Title: BT_3561, DUF5689 domain-containing protein in Bacteroides thetaiotaomicron

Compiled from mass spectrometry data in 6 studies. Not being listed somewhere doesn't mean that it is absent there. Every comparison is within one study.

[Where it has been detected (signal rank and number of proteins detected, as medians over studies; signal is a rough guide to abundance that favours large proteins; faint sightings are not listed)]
- cultured cells; rank 260 of 1900 (4 studies, 210 to 580)
- cultured cells (Bacteroides thetaiotaomicron with Agathobacter rectalis); rank 640 of 2000 (1 study)

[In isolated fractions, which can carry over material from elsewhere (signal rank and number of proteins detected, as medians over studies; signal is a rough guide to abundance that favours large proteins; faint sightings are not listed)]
- cultured cells, membranes; rank 7 of 3200 (1 study)
- cultured cells, outer membrane vesicles; rank 35 of 760 (1 study)

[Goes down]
- glucose-6-phosphate dehydrogenase (BT1221) deletion vs wild type — outer membrane vesicles from cultures of Bacteroides thetaiotaomicron VPI-5482 — 3.2-fold (n=5)